**AAEL003336 (RNA-splicing ligase RtcB homolog), Aedes aegypti**

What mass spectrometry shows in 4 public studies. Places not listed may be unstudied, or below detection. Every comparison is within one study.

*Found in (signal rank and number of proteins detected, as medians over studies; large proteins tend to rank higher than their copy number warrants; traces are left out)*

• Aag-2 cells (Aedes aegypti with Chikungunya virus)  #520 of 1300 (1 study)
• Aag-2 cells  #570 of 1400 (1 study)
• testis (Aedes aegypti with Wolbachia pipientis)  #1100 of 2400 (1 study)
• midgut  #1600 of 2900 (1 study)

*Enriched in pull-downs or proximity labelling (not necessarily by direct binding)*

• anti-GFP (Loqs-GFP) pull-down vs blocked-bead control, in Loqs-PA-GFP-expressing Aag2 cells infected with dengue virus 2: 43x (n=3)

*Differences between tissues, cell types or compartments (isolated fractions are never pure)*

• early embryo vs testis, in Aedes aegypti: quantified only in testis (n=3)